**Protein content of normal human colon collected at autopsy (1 to 383 of 2303)**

Histologically normal colon was obtained at autopsy, and tissue from several donors was pooled before label-free LC-MS/MS. The colon wall includes an absorptive epithelial mucosa, submucosa, and thick layers of smooth muscle.

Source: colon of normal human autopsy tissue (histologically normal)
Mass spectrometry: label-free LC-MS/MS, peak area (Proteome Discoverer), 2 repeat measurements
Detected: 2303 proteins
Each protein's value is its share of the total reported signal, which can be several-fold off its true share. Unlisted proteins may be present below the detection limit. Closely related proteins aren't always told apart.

ACTA2 [P62736]: 52000 ppm; ACTBL2 [Q562R1]: 52000 ppm; ALB [P02768]: 50000 ppm; ACTB [P60709]: 38000 ppm; HBB [P68871]: 26000 ppm; TPM1 [P09493]: 21000 ppm; TPM2 [P07951]: 20000 ppm; TPM3 [P06753]: 20000 ppm; TPM4 [P67936]: 20000 ppm; HBD [P02042]: 15000 ppm; TAGLN [Q01995]: 14000 ppm.
MYL6B [P14649]: 12000 ppm; FLNA [P21333]: 10000 ppm; HBA1 [P69905]: 9400 ppm; DES [P17661]: 8900 ppm; H4C1 [P62805]: 8300 ppm; MYL6 [P60660]: 7500 ppm; IGHG1 [P01857]: 6900 ppm; VIM [P08670]: 6900 ppm; PFN1 [P07737]: 6600 ppm; CKB [P12277]: 5900 ppm; CSRP1 [P21291]: 5900 ppm.
CNN1 [P51911]: 5500 ppm; ACTN1 [P12814]: 5300 ppm; H2AC20 [Q16777]: 4900 ppm; MYH11 [P35749]: 4900 ppm; H2AC6 [Q93077]: 4800 ppm; ACTN4 [O43707]: 4800 ppm; TF [P02787]: 3800 ppm; FLNC [Q14315]: 3700 ppm; IGHG3 [P01860]: 3700 ppm; GAPDH [P04406]: 3600 ppm; MYH9 [P35579]: 3600 ppm.
FLNB [O75369]: 3500 ppm; MYH10 [P35580]: 3500 ppm; IGKC [P01834]: 3000 ppm; ANXA2 [P07355]: 3000 ppm; MYH14 [Q7Z406]: 3000 ppm; MIF [P14174]: 2900 ppm; COL6A3 [P12111]: 2700 ppm; H2BC1 [Q96A08]: 2600 ppm, detected in 1 of 2; TUBA1C [Q9BQE3]: 2500 ppm; GSTP1 [P09211]: 2500 ppm; TUBA3D [P0DPH8]: 2500 ppm.
HSPB1 [P04792]: 2400 ppm; TUBA8 [Q9NY65]: 2400 ppm; IGHG4 [P01861]: 2400 ppm; VCL [P18206]: 2300 ppm; ALDH1A1 [P00352]: 2300 ppm; INA [Q16352]: 2300 ppm; IGHG2 [P01859]: 2200 ppm; APOA1 [P02647]: 2200 ppm; MDH1 [P40925]: 2100 ppm; H2AX [P16104]: 2100 ppm; TPI1 [P60174]: 2100 ppm.
LDHC [P07864]: 2100 ppm; IGHA1 [P01876]: 2100 ppm; TUBA4A [P68366]: 2100 ppm; COL6A1 [P12109]: 2100 ppm; PRDX2 [P32119]: 2000 ppm; HPX [P02790]: 1900 ppm; FHL1 [Q13642]: 1900 ppm; H2BC26 [Q8N257]: 1900 ppm; SOD1 [P00441]: 1800 ppm; HSPA1B [P0DMV9]: 1800 ppm; H2BC12 [O60814]: 1800 ppm, detected in 1 of 2.
H2AC21 [Q8IUE6]: 1800 ppm; ANXA5 [P08758]: 1700 ppm; COL6A2 [P12110]: 1700 ppm; PRDX1 [Q06830]: 1700 ppm; YWHAZ [P63104]: 1700 ppm; TLN1 [Q9Y490]: 1700 ppm; ATP5F1B [P06576]: 1700 ppm; LGALS1 [P09382]: 1700 ppm; SERPINA1 [P01009]: 1700 ppm; HP [P00738]: 1600 ppm; LDHB [P07195]: 1600 ppm.
ANXA6 [P08133]: 1500 ppm; PRPH [P41219]: 1500 ppm; MYLK [Q15746]: 1500 ppm; FBN1 [P35555]: 1500 ppm; ADH1B [P00325]: 1500 ppm; H2AZ1 [P0C0S5]: 1500 ppm; ANXA1 [P04083]: 1500 ppm; A2M [P01023]: 1400 ppm; MDH2 [P40926]: 1400 ppm; EEF1A1 [P68104]: 1400 ppm; SELENBP1 [Q13228]: 1400 ppm.
TUBB6 [Q9BUF5]: 1300 ppm; HSP90AA1 [P07900]: 1300 ppm; HSP90AB1 [P08238]: 1300 ppm; KRT7 [P08729]: 1300 ppm; KRT8 [P05787]: 1300 ppm; ADH1C [P00326]: 1300 ppm; IGHA2 [P01877]: 1300 ppm; PKM [P14618]: 1200 ppm; ACTN2 [P35609]: 1200 ppm; HPR [P00739]: 1200 ppm; PGAM1 [P18669]: 1200 ppm.
FGG [P02679]: 1200 ppm; S100A6 [P06703]: 1200 ppm; TUBB2B [Q9BVA1]: 1200 ppm; TUBB [P07437]: 1200 ppm; TUBB2A [Q13885]: 1200 ppm; TUBB4B [P68371]: 1200 ppm; H1-3 [P16402]: 1200 ppm; H1-4 [P10412]: 1200 ppm; CD81 [P60033]: 1100 ppm; TUBB3 [Q13509]: 1100 ppm; FBN2 [P35556]: 1100 ppm.
ADH1A [P07327]: 1100 ppm; LDHA [P00338]: 1100 ppm; MYL9 [P24844]: 1000 ppm; HSPA6 [P17066]: 1000 ppm; TUBB4A [P04350]: 1000 ppm; DCN [P07585]: 1000 ppm; EEF1A2 [Q05639]: 980 ppm; AOC3 [Q16853]: 980 ppm; HSPA8 [P11142]: 970 ppm; HSPA5 [P11021]: 960 ppm; GSN [P06396]: 960 ppm.
HSPA2 [P54652]: 940 ppm; CALM2 [P0DP24]: 940 ppm; KRT6B [P04259]: 940 ppm; KRT6A [P02538]: 940 ppm; KRT5 [P13647]: 940 ppm; ATP5F1A [P25705]: 930 ppm; AHNAK [Q09666]: 900 ppm; TRAP1 [Q12931]: 890 ppm; LMNA [P02545]: 860 ppm; ENO1 [P06733]: 850 ppm; HSPA1L [P34931]: 850 ppm.
PKLR [P30613]: 840 ppm; ACTN3 [Q08043]: 830 ppm; PGM5 [Q15124]: 830 ppm; KRT85 [P78386]: 820 ppm; GNAL [P38405]: 810 ppm; GNA12 [Q03113]: 810 ppm; GNAT2 [P19087]: 810 ppm; GFAP [P14136]: 810 ppm; ALDOA [P04075]: 810 ppm; FGB [P02675]: 800 ppm; LUM [P51884]: 800 ppm.
ITGB1 [P05556]: 770 ppm; PGK1 [P00558]: 770 ppm; GPI [P06744]: 750 ppm; WDR1 [O75083]: 730 ppm; CPNE3 [O75131]: 720 ppm; CALD1 [Q05682]: 720 ppm; RPLP1 [P05386]: 720 ppm; LPP [Q93052]: 710 ppm; MYL12A [P19105]: 710 ppm; MYH13 [Q9UKX3]: 700 ppm; MYH7B [A7E2Y1]: 700 ppm.
MYH8 [P13535]: 700 ppm; CPA1 [P15085]: 690 ppm; HSPB6 [O14558]: 670 ppm; IGLC2 [P0DOY2]: 660 ppm; PGAM2 [P15259]: 660 ppm; DPYSL2 [Q16555]: 660 ppm; CSTB [P04080]: 650 ppm; PDLIM7 [Q9NR12]: 640 ppm; ADH5 [P11766]: 640 ppm; KRT79 [Q5XKE5]: 640 ppm; GNAO1 [P09471]: 630 ppm.
PEBP1 [P30086]: 620 ppm; PPP1R14A [Q96A00]: 600 ppm; IGLL5 [B9A064]: 590 ppm; FABP1 [P07148]: 580 ppm; HNRNPK [P61978]: 550 ppm; LGALS4 [P56470]: 550 ppm; ORM1 [P02763]: 540 ppm; HSP90B1 [P14625]: 540 ppm; TGFBI [Q15582]: 540 ppm; CALR [P27797]: 540 ppm; ALDH1A2 [O94788]: 540 ppm.
ALDH1A3 [P47895]: 540 ppm; MSN [P26038]: 530 ppm; PGK2 [P07205]: 520 ppm; PRDX3 [P30048]: 520 ppm; DPYSL3 [Q14195]: 520 ppm; EHD2 [Q9NZN4]: 520 ppm; H1-6 [P22492]: 510 ppm; H1-1 [Q02539]: 510 ppm; ALDH2 [P05091]: 510 ppm; MYH3 [P11055]: 500 ppm; MYH1 [P12882]: 500 ppm.
MYH6 [P13533]: 500 ppm; MYH4 [Q9Y623]: 500 ppm; MYH2 [Q9UKX2]: 500 ppm; FGA [P02671]: 500 ppm; ENO2 [P09104]: 480 ppm; PRELP [P51888]: 480 ppm; FCGBP [Q9Y6R7]: 480 ppm; ENO3 [P13929]: 480 ppm; IGLC7 [A0M8Q6]: 470 ppm; P4HB [P07237]: 470 ppm; VCP [P55072]: 460 ppm.
RAP1A [P62834]: 460 ppm; RAP1B [P61224]: 460 ppm; FN1 [P02751]: 450 ppm; GNAI2 [P04899]: 450 ppm; SEPTIN2 [Q15019]: 450 ppm; CP [P00450]: 440 ppm; SYPL1 [Q16563]: 440 ppm; RAB1A [P62820]: 440 ppm; SYNM [O15061]: 440 ppm; PRDX6 [P30041]: 440 ppm; C3 [P01024]: 440 ppm.
GNA13 [Q14344]: 420 ppm; ARHGDIA [P52565]: 420 ppm; GNAI3 [P08754]: 420 ppm; GNAI1 [P63096]: 420 ppm; PALLD [Q8WX93]: 410 ppm; PZP [P20742]: 410 ppm; CLCA1 [A8K7I4]: 410 ppm; PDIA6 [Q15084]: 410 ppm; CAP1 [Q01518]: 410 ppm; CD9 [P21926]: 410 ppm; EZR [P15311]: 410 ppm.
VDAC1 [P21796]: 410 ppm; RDX [P35241]: 410 ppm; CAPZA1 [P52907]: 400 ppm; PPIA [P62937]: 400 ppm; RPS27A [P62979]: 400 ppm; CRMP1 [Q14194]: 400 ppm; PARK7 [Q99497]: 390 ppm; EEF2 [P13639]: 390 ppm; SYNPO2 [Q9UMS6]: 390 ppm; IGHM [P01871]: 390 ppm; SLMAP [Q14BN4]: 390 ppm.
HADHA [P40939]: 390 ppm; NME2P1 [O60361]: 380 ppm; TLN2 [Q9Y4G6]: 380 ppm; YWHAQ [P27348]: 370 ppm; LGALS3 [P17931]: 370 ppm; LRRC59 [Q96AG4]: 360 ppm; CAV1 [Q03135]: 360 ppm; TXNDC5 [Q8NBS9]: 360 ppm; GNAS [Q5JWF2]: 360 ppm; GC [P02774]: 350 ppm; CBR3 [O75828]: 350 ppm.
YWHAG [P61981]: 350 ppm; VDAC2 [P45880]: 350 ppm; ENDOD1 [O94919]: 350 ppm; CAVIN1 [Q6NZI2]: 340 ppm; CES1 [P23141]: 340 ppm; SEPTIN7 [Q16181]: 340 ppm; PDIA3 [P30101]: 340 ppm; ITGA5 [P08648]: 340 ppm; F13A1 [P00488]: 340 ppm; PYGB [P11216]: 340 ppm; COL14A1 [Q05707]: 340 ppm.
UBA1 [P22314]: 330 ppm; CLTC [Q00610]: 330 ppm; NME1 [P15531]: 330 ppm; FERMT2 [Q96AC1]: 330 ppm; CAPZA2 [P47755]: 330 ppm; GNB1 [P62873]: 330 ppm; PPIB [P23284]: 320 ppm; ALDH1B1 [P30837]: 310 ppm; YWHAE [P62258]: 310 ppm; CFL2 [Q9Y281]: 300 ppm; CBR1 [P16152]: 300 ppm.
TNC [P24821]: 300 ppm; YWHAB [P31946]: 300 ppm; LAMC1 [P11047]: 300 ppm; SUCLG1 [P53597]: 300 ppm; TPSAB1 [Q15661]: 290 ppm; AHSG [P02765]: 290 ppm; MTAP [Q13126]: 290 ppm; IGKV3-20 [P01619]: 290 ppm, detected in 1 of 2; GNB2 [P62879]: 290 ppm; SLC25A5 [P05141]: 290 ppm; PRDX5 [P30044]: 280 ppm.
VDAC3 [Q9Y277]: 280 ppm; CA1 [P00915]: 280 ppm; COX4I1 [P13073]: 280 ppm; SEPTIN14 [Q6ZU15]: 280 ppm; TXN [P10599]: 280 ppm; HSPE1 [P61604]: 280 ppm; JCHAIN [P01591]: 280 ppm; TTLL6 [Q8N841]: 280 ppm; SLC25A6 [P12236]: 280 ppm; DYNLL1 [P63167]: 280 ppm; PCBP1 [Q15365]: 280 ppm.
RPL23A [P62750]: 270 ppm; EEF1D [P29692]: 270 ppm; RPN1 [P04843]: 260 ppm; UBE2N [P61088]: 260 ppm; ACO2 [Q99798]: 260 ppm; ATP2B4 [P23634]: 260 ppm; RAB4A [P20338]: 260 ppm; RAB3C [Q96E17]: 260 ppm; RAB39B [Q96DA2]: 260 ppm; RAB12 [Q6IQ22]: 260 ppm; RAB30 [Q15771]: 260 ppm.
RAB3B [P20337]: 260 ppm; RAB4B [P61018]: 260 ppm; RAB37 [Q96AX2]: 260 ppm; RAB33B [Q9H082]: 260 ppm; RAB43 [Q86YS6]: 260 ppm; PHB1 [P35232]: 260 ppm; RHOQ [P17081]: 260 ppm; A1BG [P04217]: 260 ppm; PARVB [Q9HBI1]: 260 ppm; MZB1 [Q8WU39]: 260 ppm; CPB1 [P15086]: 250 ppm.
MT-CO2 [P00403]: 250 ppm, detected in 1 of 2; TFF3 [Q07654]: 250 ppm; TALDO1 [P37837]: 250 ppm; MYPN [Q86TC9]: 250 ppm; SMTN [P53814]: 250 ppm; PCBP2 [Q15366]: 250 ppm; PIGR [P01833]: 250 ppm; SPTAN1 [Q13813]: 250 ppm; CORO1C [Q9ULV4]: 240 ppm; HSPD1 [P10809]: 240 ppm; RPLP2 [P05387]: 240 ppm.
FABP4 [P15090]: 240 ppm; ANXA4 [P09525]: 240 ppm; PRDX4 [Q13162]: 240 ppm; NME2 [P22392]: 240 ppm; WARS1 [P23381]: 240 ppm; CANX [P27824]: 240 ppm; MYH7 [P12883]: 240 ppm; PLEC [Q15149]: 240 ppm; HSPG2 [P98160]: 230 ppm; VAT1 [Q99536]: 230 ppm; APOA4 [P06727]: 230 ppm.
IGKV3D-11 [A0A0A0MRZ8]: 230 ppm; GNB4 [Q9HAV0]: 230 ppm; RAP1BL [A6NIZ1]: 230 ppm; ECH1 [Q13011]: 230 ppm; DSTN [P60981]: 220 ppm; GLUD1 [P00367]: 220 ppm; RNH1 [P13489]: 220 ppm; TNS1 [Q9HBL0]: 220 ppm; CTSD [P07339]: 220 ppm; ALDOC [P09972]: 220 ppm; ST13 [P50502]: 220 ppm.
RACK1 [P63244]: 220 ppm; CCT8 [P50990]: 210 ppm; HNRNPF [P52597]: 210 ppm; RHOG [P84095]: 210 ppm; CLCA4 [Q14CN2]: 210 ppm, detected in 1 of 2; POSTN [Q15063]: 210 ppm; SLC25A3 [Q00325]: 210 ppm; SLC25A4 [P12235]: 210 ppm; RPLP0 [P05388]: 210 ppm; GSTM3 [P21266]: 210 ppm; SQOR [Q9Y6N5]: 210 ppm.
GOT2 [P00505]: 200 ppm; RNASE3 [P12724]: 200 ppm; CFL1 [P23528]: 200 ppm; IDH2 [P48735]: 200 ppm; RPS16 [P62249]: 200 ppm; MUC2 [Q02817]: 200 ppm; C4A [P0C0L4]: 200 ppm; C4B [P0C0L5]: 200 ppm; RSU1 [Q15404]: 200 ppm; CPA3 [P15088]: 200 ppm; DYNLL2 [Q96FJ2]: 200 ppm.
RAB1B [Q9H0U4]: 200 ppm; GPD1L [Q8N335]: 200 ppm; CAPN1 [P07384]: 200 ppm; TKT [P29401]: 200 ppm; NDUFA5 [Q16718]: 200 ppm; XPNPEP3 [Q9NQH7]: 190 ppm, detected in 1 of 2; GDI2 [P50395]: 190 ppm; ACADVL [P49748]: 190 ppm; CLU [P10909]: 190 ppm; PDLIM3 [Q53GG5]: 190 ppm; COX7A2 [P14406]: 190 ppm.
GLUD2 [P49448]: 190 ppm; ATP2B1 [P20020]: 190 ppm; EMILIN1 [Q9Y6C2]: 190 ppm; FABP5 [Q01469]: 190 ppm; NPEPPS [P55786]: 190 ppm; KRT19 [P08727]: 190 ppm; YWHAH [Q04917]: 190 ppm; PDIA4 [P13667]: 190 ppm; CYC1 [P08574]: 180 ppm.

Smooth muscle proteins lead the list, including transgelin, calponin-1, desmin, smooth muscle myosin (MYH11) and tropomyosins, so the muscular wall contributes heavily. Epithelial markers are not prominent near the top, which may reflect mucosal autolysis in autopsy tissue. Albumin, immunoglobulins and transferrin indicate plasma within the tissue.